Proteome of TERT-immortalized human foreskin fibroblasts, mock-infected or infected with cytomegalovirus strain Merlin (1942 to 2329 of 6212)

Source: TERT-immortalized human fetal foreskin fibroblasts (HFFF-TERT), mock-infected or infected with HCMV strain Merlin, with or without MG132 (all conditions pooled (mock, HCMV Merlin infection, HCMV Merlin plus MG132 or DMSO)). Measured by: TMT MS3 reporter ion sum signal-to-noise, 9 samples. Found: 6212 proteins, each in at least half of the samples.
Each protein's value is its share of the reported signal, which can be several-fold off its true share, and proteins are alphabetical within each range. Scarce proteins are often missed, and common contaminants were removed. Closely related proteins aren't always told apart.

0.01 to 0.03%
Symbol	Protein name	Matched species
AACS	Acetoacetyl-CoA synthetase	Homo sapiens
AASDHPPT	L-aminoadipate-semialdehyde dehydrogenase-phosphopantetheinyl transferase	Homo sapiens
AATF	Protein AATF	Homo sapiens
ACOX1	Peroxisomal acyl-coenzyme A oxidase 1	Homo sapiens
ACSS2	Acetyl-coenzyme A synthetase, cytoplasmic	Homo sapiens
ADAMTS1	A disintegrin and metalloproteinase with thrombospondin motifs 1	Homo sapiens
ADPGK	ADP-dependent glucokinase	Homo sapiens
ADRM1	Proteasomal ubiquitin receptor ADRM1	Homo sapiens
AFF4	AF4/FMR2 family member 4	Homo sapiens
AKR7A2	Aflatoxin B1 aldehyde reductase member 2	Homo sapiens
ALG1	Chitobiosyldiphosphodolichol beta-mannosyltransferase	Homo sapiens
ANAPC7	Anaphase-promoting complex subunit 7	Homo sapiens
ARFGAP2	ADP-ribosylation factor GTPase-activating protein 2	Homo sapiens
ARFGAP3	ADP-ribosylation factor GTPase-activating protein 3	Homo sapiens
ARHGAP17	Rho GTPase-activating protein 17	Homo sapiens
ARHGAP21	Rho GTPase-activating protein 21	Homo sapiens
ARHGAP31	Rho GTPase-activating protein 31	Homo sapiens
ARHGEF1	Rho guanine nucleotide exchange factor 1	Homo sapiens
ARHGEF18	Rho guanine nucleotide exchange factor 18	Homo sapiens
ASL	Argininosuccinate lyase	Homo sapiens
ATF7IP	Activating transcription factor 7-interacting protein 1	Homo sapiens
ATG16L1	Autophagy-related protein 16-1	Homo sapiens
ATL2	Atlastin-2	Homo sapiens
ATP6AP1	V-type proton ATPase subunit S1	Homo sapiens
ATP6V1D	V-type proton ATPase subunit D	Homo sapiens
B3GLCT	Beta-1,3-glucosyltransferase	Homo sapiens
BCAR1	Breast cancer anti-estrogen resistance protein 1	Homo sapiens
BCCIP	BRCA2 and CDKN1A-interacting protein	Homo sapiens
BLMH	Bleomycin hydrolase	Homo sapiens
BLVRB	Flavin reductase (NADPH)	Homo sapiens
BOP1	Ribosome biogenesis protein BOP1	Homo sapiens
BPNT1	3'(2'),5'-bisphosphate nucleotidase 1	Homo sapiens
BTF3L4	Transcription factor BTF3 homolog 4	Homo sapiens
C1orf198	Uncharacterized protein C1orf198	Homo sapiens
C1R	Complement C1r subcomponent	Homo sapiens
CAND2	Cullin-associated NEDD8-dissociated protein 2	Homo sapiens
CAPG	Macrophage-capping protein	Homo sapiens
CARMIL1	F-actin-uncapping protein LRRC16A	Homo sapiens
CC2D1A	Coiled-coil and C2 domain-containing protein 1A	Homo sapiens
CCDC86	Coiled-coil domain-containing protein 86	Homo sapiens
CCDC88A	Girdin	Homo sapiens
CCNK	Cyclin-K	Homo sapiens
CCPG1	Cell cycle progression protein 1	Homo sapiens
CD55	Complement decay-accelerating factor	Homo sapiens
CD81	CD81 antigen	Homo sapiens
CD99	CD99 antigen	Homo sapiens
CDC27	Cell division cycle protein 27 homolog	Homo sapiens
CDK5RAP3	CDK5 regulatory subunit-associated protein 3	Homo sapiens
CDV3	Protein CDV3 homolog	Homo sapiens
CELF1	CUGBP Elav-like family member 1	Homo sapiens
CEP131	Centrosomal protein of 131 kDa	Homo sapiens
CES1	Liver carboxylesterase 1	Homo sapiens
CHD1L	Chromodomain-helicase-DNA-binding protein 1-like	Homo sapiens
CNOT3	CCR4-NOT transcription complex subunit 3	Homo sapiens
COG4	Conserved oligomeric Golgi complex subunit 4	Homo sapiens
COG5	Conserved oligomeric Golgi complex subunit 5	Homo sapiens
COG6	Conserved oligomeric Golgi complex subunit 6	Homo sapiens
COL18A1	Collagen alpha-1(XVIII) chain	Homo sapiens
COPE	Coatomer subunit epsilon	Homo sapiens
COPS6	COP9 signalosome complex subunit 6	Homo sapiens
COX5A	Cytochrome c oxidase subunit 5A, mitochondrial	Homo sapiens
COX5B	Cytochrome c oxidase subunit 5B, mitochondrial	Homo sapiens
CPT1A	Carnitine O-palmitoyltransferase 1, liver isoform	Homo sapiens
CRK	Adapter molecule crk	Homo sapiens
CRYBG3	Very large A-kinase anchor protein	Homo sapiens
CRYZL1	Quinone oxidoreductase-like protein 1	Homo sapiens
CSNK2A2	Casein kinase II subunit alpha'	Homo sapiens
CSTF1	Cleavage stimulation factor subunit 1	Homo sapiens
CSTF2	Cleavage stimulation factor subunit 2	Homo sapiens
CTTNBP2NL	CTTNBP2 N-terminal-like protein	Homo sapiens
CUTA	Protein CutA	Homo sapiens
CWC15	Spliceosome-associated protein CWC15 homolog	Homo sapiens
CWF19L1	CWF19-like protein 1	Homo sapiens
DAB2IP	Disabled homolog 2-interacting protein	Homo sapiens
DAG1	Dystroglycan 1	Homo sapiens
DAZAP1	DAZ-associated protein 1	Homo sapiens
DBI	Acyl-CoA-binding protein	Homo sapiens
DCTD	Deoxycytidylate deaminase	Homo sapiens
DDB2	DNA damage-binding protein 2	Homo sapiens
DDR2	Discoidin domain-containing receptor 2	Homo sapiens
DDX39A	ATP-dependent RNA helicase DDX39A	Homo sapiens
DDX52	Probable ATP-dependent RNA helicase DDX52	Homo sapiens
DECR2	Peroxisomal 2,4-dienoyl-CoA reductase [(3E)-enoyl-CoA-producing]	Homo sapiens
DGKA	Diacylglycerol kinase alpha	Homo sapiens
DHCR24	Delta(24)-sterol reductase	Homo sapiens
DHRS4	Dehydrogenase/reductase SDR family member 4	Homo sapiens
DIMT1	Dimethyladenosine transferase	Homo sapiens
DNAJC2	DnaJ homolog subfamily C member 2	Homo sapiens
DNM3	Dynamin-3	Homo sapiens
DNTTIP1	Deoxynucleotidyltransferase terminal-interacting protein 1	Homo sapiens
DNTTIP2	Deoxynucleotidyltransferase terminal-interacting protein 2	Homo sapiens
DOCK10	Dedicator of cytokinesis protein 10	Homo sapiens
DOCK11	Dedicator of cytokinesis protein 11	Homo sapiens
DPM1	Dolichol-phosphate mannosyltransferase subunit 1	Homo sapiens
DRAP1	Dr1-associated corepressor	Homo sapiens
DTX3L	E3 ubiquitin-protein ligase DTX3L	Homo sapiens
ECE1	Endothelin-converting enzyme 1	Homo sapiens
ECI1	Enoyl-CoA delta isomerase 1, mitochondrial	Homo sapiens
EEFSEC	Selenocysteine-specific elongation factor	Homo sapiens
EIF2B4	Translation initiation factor eIF2B subunit delta	Homo sapiens
ELOB	Elongin-B	Homo sapiens
ENG	Endoglin	Homo sapiens
ENPP1	Ectonucleotide pyrophosphatase/phosphodiesterase family member 1	Homo sapiens
EPS8L2	Epidermal growth factor receptor kinase substrate 8-like protein 2	Homo sapiens
ERH	Enhancer of rudimentary homolog	Homo sapiens
ESF1	ESF1 homolog	Homo sapiens
ETFDH	Electron transfer flavoprotein-ubiquinone oxidoreductase, mitochondrial	Homo sapiens
EXOC7	Exocyst complex component 7	Homo sapiens
EXOSC5	Exosome complex component RRP46	Homo sapiens
FABP3	Fatty acid-binding protein, heart	Homo sapiens
FAM114A2	Protein FAM114A2	Homo sapiens
FAM98B	Protein FAM98B	Homo sapiens
FARSA	Phenylalanine--tRNA ligase alpha subunit	Homo sapiens
FBLIM1	Filamin-binding LIM protein 1	Homo sapiens
FBXO38	F-box only protein 38	Homo sapiens
FKBP3	Peptidyl-prolyl cis-trans isomerase FKBP3	Homo sapiens
FLT1	Vascular endothelial growth factor receptor 1	Homo sapiens
GALNT10	Polypeptide N-acetylgalactosaminyltransferase 10	Homo sapiens
GATAD2A	Transcriptional repressor p66-alpha	Homo sapiens
GATAD2B	Transcriptional repressor p66-beta	Homo sapiens
GDAP2	Ganglioside-induced differentiation-associated protein 2	Homo sapiens
GIT2	ARF GTPase-activating protein GIT2	Homo sapiens
GLA	Alpha-galactosidase A	Homo sapiens
GLIPR2	Golgi-associated plant pathogenesis-related protein 1	Homo sapiens
GMDS	GDP-mannose 4,6 dehydratase	Homo sapiens
GNPAT	Dihydroxyacetone phosphate acyltransferase	Homo sapiens
GNS	N-acetylglucosamine-6-sulfatase	Homo sapiens
GPATCH8	G patch domain-containing protein 8	Homo sapiens
GPX7	Glutathione peroxidase 7	Homo sapiens
GSK3A	Glycogen synthase kinase-3 alpha	Homo sapiens
GUSB	Beta-glucuronidase	Homo sapiens
H1-0	Histone H1.0	Homo sapiens
HAT1	Histone acetyltransferase type B catalytic subunit	Homo sapiens
HIBADH	3-hydroxyisobutyrate dehydrogenase, mitochondrial	Homo sapiens
HLA-B	HLA class I histocompatibility antigen, B alpha chain	Homo sapiens
HPF1	Histone PARylation factor 1	Homo sapiens
HTT	Huntingtin	Homo sapiens
IDI1	Isopentenyl-diphosphate Delta-isomerase 1	Homo sapiens
IFIT5	Interferon-induced protein with tetratricopeptide repeats 5	Homo sapiens
ILKAP	Integrin-linked kinase-associated serine/threonine phosphatase 2C	Homo sapiens
INTS11	Integrator complex subunit 11	Homo sapiens
IRAG1	Inositol 1,4,5-triphosphate receptor associated 1	Homo sapiens
IREB2	Iron-responsive element-binding protein 2	Homo sapiens
ISG15	Ubiquitin-like protein ISG15	Homo sapiens
ITGB5	Integrin beta-5	Homo sapiens
KANK1	KN motif and ankyrin repeat domain-containing protein 1	Homo sapiens
KDM1A	Lysine-specific histone demethylase 1A	Homo sapiens
KDSR	3-ketodihydrosphingosine reductase	Homo sapiens
KIF1B	Kinesin-like protein KIF1B	Homo sapiens
KIN	DNA/RNA-binding protein KIN17	Homo sapiens
KLC2	Kinesin light chain 2	Homo sapiens
KLC4	Kinesin light chain 4	Homo sapiens
KNOP1	Lysine-rich nucleolar protein 1	Homo sapiens
KPNA3	Importin subunit alpha-4	Homo sapiens
KRT8	Keratin, type II cytoskeletal 8	Homo sapiens
KYAT3	Kynurenine--oxoglutarate transaminase 3	Homo sapiens
LAMA2	Laminin subunit alpha-2	Homo sapiens
LANCL2	LanC-like protein 2	Homo sapiens
LARP4	La-related protein 4	Homo sapiens
LAS1L	Ribosomal biogenesis protein LAS1L	Homo sapiens
LDLR	Low-density lipoprotein receptor	Homo sapiens
LGALS8	Galectin-8	Homo sapiens
LIMS2	LIM and senescent cell antigen-like-containing domain protein 2	Homo sapiens
LNPK	Endoplasmic reticulum junction formation protein lunapark	Homo sapiens
LRSAM1	E3 ubiquitin-protein ligase LRSAM1	Homo sapiens
LSM2	U6 snRNA-associated Sm-like protein LSm2	Homo sapiens
LUM	Lumican	Homo sapiens
LYPLA2	Acyl-protein thioesterase 2	Homo sapiens
MACROH2A2	Core histone macro-H2A.2	Homo sapiens
MAD1L1	Mitotic spindle assembly checkpoint protein MAD1	Homo sapiens
MAP2K3	Dual specificity mitogen-activated protein kinase kinase 3	Homo sapiens
MAP3K20	Mitogen-activated protein kinase kinase kinase 20	Homo sapiens
MAP7D1	MAP7 domain-containing protein 1	Homo sapiens
MCCC2	Methylcrotonoyl-CoA carboxylase beta chain, mitochondrial	Homo sapiens
MCTS1	Malignant T-cell-amplified sequence 1	Homo sapiens
MED15	Mediator of RNA polymerase II transcription subunit 15	Homo sapiens
MED17	Mediator of RNA polymerase II transcription subunit 17	Homo sapiens
MIB1	E3 ubiquitin-protein ligase MIB1	Homo sapiens
MICAL2	[F-actin]-monooxygenase MICAL2	Homo sapiens
MIPEP	Mitochondrial intermediate peptidase	Homo sapiens
MRPL13	Large ribosomal subunit protein uL13m	Homo sapiens
MRPL15	Large ribosomal subunit protein uL15m	Homo sapiens
MRPL45	Large ribosomal subunit protein mL45	Homo sapiens
MRPS5	Small ribosomal subunit protein uS5m	Homo sapiens
MTA1	Metastasis-associated protein MTA1	Homo sapiens
MTCH2	Mitochondrial carrier homolog 2	Homo sapiens
MTMR6	Phosphatidylinositol-3,5-bisphosphate 3-phosphatase MTMR6	Homo sapiens
MTR	Methionine synthase	Homo sapiens
NAA25	N-alpha-acetyltransferase 25, NatB auxiliary subunit	Homo sapiens
NACA	Nascent polypeptide-associated complex subunit alpha, muscle-specific form	Homo sapiens
NAGLU	Alpha-N-acetylglucosaminidase	Homo sapiens
NAV1	Neuron navigator 1	Homo sapiens
NCBP2	Nuclear cap-binding protein subunit 2	Homo sapiens
NCOA5	Nuclear receptor coactivator 5	Homo sapiens
NCSTN	Nicastrin	Homo sapiens
NDUFA12	NADH dehydrogenase [ubiquinone] 1 alpha subcomplex subunit 12	Homo sapiens
NDUFA5	NADH dehydrogenase [ubiquinone] 1 alpha subcomplex subunit 5	Homo sapiens
NDUFA9	NADH dehydrogenase [ubiquinone] 1 alpha subcomplex subunit 9, mitochondrial	Homo sapiens
NDUFC2	NADH dehydrogenase [ubiquinone] 1 subunit C2	Homo sapiens
NDUFS8	NADH dehydrogenase [ubiquinone] iron-sulfur protein 8, mitochondrial	Homo sapiens
NEMF	Ribosome quality control complex subunit NEMF	Homo sapiens
NFKB2	Nuclear factor NF-kappa-B p100 subunit	Homo sapiens
NHLRC2	NHL repeat-containing protein 2	Homo sapiens
NIFK	MKI67 FHA domain-interacting nucleolar phosphoprotein	Homo sapiens
NMD3	60S ribosomal export protein NMD3	Homo sapiens
NOL10	Nucleolar protein 10	Homo sapiens
NOL6	Nucleolar protein 6	Homo sapiens
NR3C1	Glucocorticoid receptor	Homo sapiens
NRAS	GTPase NRas	Homo sapiens
NT5C3A	Cytosolic 5'-nucleotidase 3A	Homo sapiens
NT5DC3	5'-nucleotidase domain-containing protein 3	Homo sapiens
NUDCD1	NudC domain-containing protein 1	Homo sapiens
NUDT21	Cleavage and polyadenylation specificity factor subunit 5	Homo sapiens
NUDT5	ADP-sugar pyrophosphatase	Homo sapiens
NUDT9	ADP-ribose pyrophosphatase, mitochondrial	Homo sapiens
NUP62	Nuclear pore glycoprotein p62	Homo sapiens
NUP85	Nuclear pore complex protein Nup85	Homo sapiens
OCRL	Inositol polyphosphate 5-phosphatase OCRL	Homo sapiens
OXSR1	Serine/threonine-protein kinase OSR1	Homo sapiens
P3H3	Prolyl 3-hydroxylase 3	Homo sapiens
PACSIN3	Protein kinase C and casein kinase substrate in neurons protein 3	Homo sapiens
PAFAH1B2	Platelet-activating factor acetylhydrolase IB subunit alpha2	Homo sapiens
PAFAH1B3	Platelet-activating factor acetylhydrolase IB subunit alpha1	Homo sapiens
PAK1IP1	p21-activated protein kinase-interacting protein 1	Homo sapiens
PARVA	Alpha-parvin	Homo sapiens
PBK	Lymphokine-activated killer T-cell-originated protein kinase	Homo sapiens
PCYT1A	Choline-phosphate cytidylyltransferase A	Homo sapiens
PDXDC1	Pyridoxal-dependent decarboxylase domain-containing protein 1	Homo sapiens
PELP1	Proline-, glutamic acid- and leucine-rich protein 1	Homo sapiens
PEPD	Xaa-Pro dipeptidase	Homo sapiens
PFAS	Phosphoribosylformylglycinamidine synthase	Homo sapiens
PFDN6	Prefoldin subunit 6	Homo sapiens
PGRMC1	Membrane-associated progesterone receptor component 1	Homo sapiens
PHF2	Lysine-specific demethylase PHF2	Homo sapiens
PIK3R4	Phosphoinositide 3-kinase regulatory subunit 4	Homo sapiens
PIP4K2B	Phosphatidylinositol 5-phosphate 4-kinase type-2 beta	Homo sapiens
PITPNA	Phosphatidylinositol transfer protein alpha isoform	Homo sapiens
PLXNA1	Plexin-A1	Homo sapiens
PMM2	Phosphomannomutase 2	Homo sapiens
PMPCB	Mitochondrial-processing peptidase subunit beta	Homo sapiens
PNP	Purine nucleoside phosphorylase	Homo sapiens
POFUT2	GDP-fucose protein O-fucosyltransferase 2	Homo sapiens
POLR2J	DNA-directed RNA polymerase II subunit RPB11-a	Homo sapiens
PPIL3	Peptidyl-prolyl cis-trans isomerase-like 3	Homo sapiens
PPP1CB	Serine/threonine-protein phosphatase PP1-beta catalytic subunit	Homo sapiens
PPP1R21	Protein phosphatase 1 regulatory subunit 21	Homo sapiens
PPP1R7	Protein phosphatase 1 regulatory subunit 7	Homo sapiens
PRCP	Lysosomal Pro-X carboxypeptidase	Homo sapiens
PRDX3	Thioredoxin-dependent peroxide reductase, mitochondrial	Homo sapiens
PRKAG1	5'-AMP-activated protein kinase subunit gamma-1	Homo sapiens
PRKAR2B	cAMP-dependent protein kinase type II-beta regulatory subunit	Homo sapiens
PRKCD	Protein kinase C delta type	Homo sapiens
PRKG1	cGMP-dependent protein kinase 1	Homo sapiens
PSMA2	Proteasome subunit alpha type-2	Homo sapiens
PSMB1	Proteasome subunit beta type-1	Homo sapiens
PSMB3	Proteasome subunit beta type-3	Homo sapiens
PSMB8	Proteasome subunit beta type-8	Homo sapiens
PTCD3	Small ribosomal subunit protein mS39	Homo sapiens
PTGES2	Prostaglandin E synthase 2	Homo sapiens
PTMS	Parathymosin	Homo sapiens
PTPA	Serine/threonine-protein phosphatase 2A activator	Homo sapiens
PTPN1	Tyrosine-protein phosphatase non-receptor type 1	Homo sapiens
PTPN12	Tyrosine-protein phosphatase non-receptor type 12	Homo sapiens
PTPRK	Receptor-type tyrosine-protein phosphatase kappa	Homo sapiens
Q6ZSR9	Uncharacterized protein FLJ45252	Homo sapiens
RAB11B	Ras-related protein Rab-11B	Homo sapiens
RAB11FIP5	Rab11 family-interacting protein 5	Homo sapiens
RAB2B	Ras-related protein Rab-2B	Homo sapiens
RAB34	Ras-related protein Rab-34	Homo sapiens
RAB6A	Ras-related protein Rab-6A	Homo sapiens
RABGAP1	Rab GTPase-activating protein 1	Homo sapiens
RAI1	Retinoic acid-induced protein 1	Homo sapiens
RALB	Ras-related protein Ral-B	Homo sapiens
RASA2	Ras GTPase-activating protein 2	Homo sapiens
RBM10	RNA-binding protein 10	Homo sapiens
RBM33	RNA-binding protein 33	Homo sapiens
RBM8A	RNA-binding protein 8A	Homo sapiens
RCC1	Regulator of chromosome condensation	Homo sapiens
REPS1	RalBP1-associated Eps domain-containing protein 1	Homo sapiens
RER1	Protein RER1	Homo sapiens
RHEB	GTP-binding protein Rheb	Homo sapiens
RHOB	Rho-related GTP-binding protein RhoB	Homo sapiens
RIR1	Ribonucleoside-diphosphate reductase large subunit-like protein	Human cytomegalovirus
RMDN1	Regulator of microtubule dynamics protein 1	Homo sapiens
RPA2	Replication protein A 32 kDa subunit	Homo sapiens
RPL27A	Large ribosomal subunit protein uL15	Homo sapiens
RPP38	Ribonuclease P protein subunit p38	Homo sapiens
RPS28	Small ribosomal subunit protein eS28	Homo sapiens
RSU1	Ras suppressor protein 1	Homo sapiens
RTCA	RNA 3'-terminal phosphate cyclase	Homo sapiens
RTF2	Replication termination factor 2	Homo sapiens
S100A4	Protein S100-A4	Homo sapiens
SCAF8	SR-related and CTD-associated factor 8	Homo sapiens
SCRIB	Protein scribble homolog	Homo sapiens
SEC11A	Signal peptidase complex catalytic subunit SEC11A	Homo sapiens
SEC14L2	SEC14-like protein 2	Homo sapiens
SEH1L	Nucleoporin SEH1	Homo sapiens
SEPHS1	Selenide, water dikinase 1	Homo sapiens
SERPINB9	Serpin B9	Homo sapiens
SERPINE2	Glia-derived nexin	Homo sapiens
SF3A2	Splicing factor 3A subunit 2	Homo sapiens
SGCB	Beta-sarcoglycan	Homo sapiens
SH3GLB1	Endophilin-B1	Homo sapiens
SHROOM3	Protein Shroom3	Homo sapiens
SKIC8	Superkiller complex protein 8	Homo sapiens
SLC12A6	Solute carrier family 12 member 6	Homo sapiens
SLC25A6	ADP/ATP translocase 3	Homo sapiens
SMARCA2	SWI/SNF-related matrix-associated actin-dependent regulator of chromatin subfamily A member 2	Homo sapiens
SMC5	Structural maintenance of chromosomes protein 5	Homo sapiens
SNRNP40	U5 small nuclear ribonucleoprotein 40 kDa protein	Homo sapiens
SNRPD3	Small nuclear ribonucleoprotein Sm D3	Homo sapiens
SNX2	Sorting nexin-2	Homo sapiens
SNX3	Sorting nexin-3	Homo sapiens
SORBS3	Vinexin	Homo sapiens
SORD	Sorbitol dehydrogenase	Homo sapiens
SPTBN2	Spectrin beta chain, non-erythrocytic 2	Homo sapiens
SQSTM1	Sequestosome-1	Homo sapiens
SRBD1	S1 RNA-binding domain-containing protein 1	Homo sapiens
SRGAP2	SLIT-ROBO Rho GTPase-activating protein 2	Homo sapiens
SRP14	Signal recognition particle 14 kDa protein	Homo sapiens
SRRM1	Serine/arginine repetitive matrix protein 1	Homo sapiens
SRSF2	Serine/arginine-rich splicing factor 2	Homo sapiens
STAG1	Cohesin subunit SA-1	Homo sapiens
STAT6	Signal transducer and activator of transcription 6	Homo sapiens
STIM1	Stromal interaction molecule 1	Homo sapiens
STK24	Serine/threonine-protein kinase 24	Homo sapiens
STK38	Serine/threonine-protein kinase 38	Homo sapiens
STMN1	Stathmin	Homo sapiens
STRN3	Striatin-3	Homo sapiens
STXBP1	Syntaxin-binding protein 1	Homo sapiens
SUGP2	SURP and G-patch domain-containing protein 2	Homo sapiens
SUMO3	Small ubiquitin-related modifier 3	Homo sapiens
SURF4	Surfeit locus protein 4	Homo sapiens
SYNJ2	Synaptojanin-2	Homo sapiens
SYNM	Synemin	Homo sapiens
SYNPO	Synaptopodin	Homo sapiens
SYNRG	Synergin gamma	Homo sapiens
TAOK1	Serine/threonine-protein kinase TAO1	Homo sapiens
TAOK3	Serine/threonine-protein kinase TAO3	Homo sapiens
TARDBP	TAR DNA-binding protein 43	Homo sapiens
TATDN1	Deoxyribonuclease TATDN1	Homo sapiens
TAX1BP1	Tax1-binding protein 1	Homo sapiens
TBC1D15	TBC1 domain family member 15	Homo sapiens
TBCD	Tubulin-specific chaperone D	Homo sapiens
TCEA1	Transcription elongation factor A protein 1	Homo sapiens
TDP1	Tyrosyl-DNA phosphodiesterase 1	Homo sapiens
THOC1	THO complex subunit 1	Homo sapiens
THOC3	THO complex subunit 3	Homo sapiens
THOP1	Thimet oligopeptidase	Homo sapiens
TKFC	Triokinase/FMN cyclase	Homo sapiens
TLE4	Transducin-like enhancer protein 4	Homo sapiens
TM9SF2	Transmembrane 9 superfamily member 2	Homo sapiens
TMED5	Transmembrane emp24 domain-containing protein 5	Homo sapiens
TNRC6B	Trinucleotide repeat-containing gene 6B protein	Homo sapiens
TOR1A	Torsin-1A	Homo sapiens
TOR1AIP2	Torsin-1A-interacting protein 2	Homo sapiens
TOR1B	Torsin-1B	Homo sapiens
TP53I3	Quinone oxidoreductase PIG3	Homo sapiens
TPCN1	Two pore channel protein 1	Homo sapiens
TRA2B	Transformer-2 protein homolog beta	Homo sapiens
TRM1	Tripartite terminase subunit 1	Human cytomegalovirus
TSG101	Tumor susceptibility gene 101 protein	Homo sapiens
TSNAX	Translin-associated protein X	Homo sapiens
TTF2	Transcription termination factor 2	Homo sapiens
TTLL12	Tubulin--tyrosine ligase-like protein 12	Homo sapiens
UBE2L3	Ubiquitin-conjugating enzyme E2 L3	Homo sapiens
UBE2Z	Ubiquitin-conjugating enzyme E2 Z	Homo sapiens
UBE4A	Ubiquitin conjugation factor E4 A	Homo sapiens
UFM1	Ubiquitin-fold modifier 1	Homo sapiens
UL94	Cytoplasmic envelopment protein 2	Human cytomegalovirus
USP39	Ubiquitin carboxyl-terminal hydrolase 39	Homo sapiens
UTP11	Probable U3 small nucleolar RNA-associated protein 11	Homo sapiens
UTP4	U3 small nucleolar RNA-associated protein 4 homolog	Homo sapiens
UTP6	U3 small nucleolar RNA-associated protein 6 homolog	Homo sapiens
VPS33A	Vacuolar protein sorting-associated protein 33A	Homo sapiens
VPS37A	Vacuolar protein sorting-associated protein 37A	Homo sapiens
WASF2	Actin-binding protein WASF2	Homo sapiens
WASHC2C	WASH complex subunit 2C	Homo sapiens
WASHC4	WASH complex subunit 4	Homo sapiens
WDR11	WD repeat-containing protein 11	Homo sapiens
WDR36	WD repeat-containing protein 36	Homo sapiens
WFS1	Wolframin	Homo sapiens
XPC	DNA repair protein complementing XP-C cells	Homo sapiens
YTHDC1	YTH domain-containing protein 1	Homo sapiens
YY1	Transcriptional repressor protein YY1	Homo sapiens
ZC3H14	Zinc finger CCCH domain-containing protein 14	Homo sapiens
ZMYM4	Zinc finger MYM-type protein 4	Homo sapiens
ZNF148	Zinc finger protein 148	Homo sapiens